# Sus scrofa Junctional cadherin 5 associated (JCAD) [F1RWE1]

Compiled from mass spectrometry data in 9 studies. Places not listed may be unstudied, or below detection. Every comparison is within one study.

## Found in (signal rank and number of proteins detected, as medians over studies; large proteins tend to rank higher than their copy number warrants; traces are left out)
lung: #2000 of 4600 (1 study)
lung lower lobe: #1800 of 3200 (1 study)
lung: #2000 of 4200 (2 studies, 1200 to 2900)
lung upper lobe: #2000 of 2900 (1 study)
pancreas: #3300 of 6900 (1 study)
caudate nucleus: #3200 of 5100 (1 study)
endometrium: #3300 of 5100 (1 study)
right atrium: #3400 of 5200 (1 study)

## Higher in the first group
240 days vs 60 days of age, in backfat of Ningxiang barrow pigs: 1.4x (n=3)